## pdhD Dihydrolipoyl dehydrogenase, Bacillus subtilis [P21880]

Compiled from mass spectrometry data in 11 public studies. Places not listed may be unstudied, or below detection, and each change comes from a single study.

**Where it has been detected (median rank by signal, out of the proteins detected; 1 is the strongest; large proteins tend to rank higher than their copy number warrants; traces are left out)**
  pellicle biofilm: no. 39 of 2500 (1 study)
  cultured cells: no. 42 of 1700 (6 studies, 7 to 61)
  spores and germinating cells: no. 41 of 1500 (1 study)
  spores: no. 45 of 1300 (1 study)

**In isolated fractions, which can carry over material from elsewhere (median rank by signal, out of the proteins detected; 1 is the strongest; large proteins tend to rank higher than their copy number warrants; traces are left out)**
  cultured cells, soluble fraction: no. 9 of 1700 (1 study)
  cultured cells, cytosol: no. 40 of 930 (2 studies, 37 to 43)
  cultured cells, culture medium: no. 16 of 120 (1 study)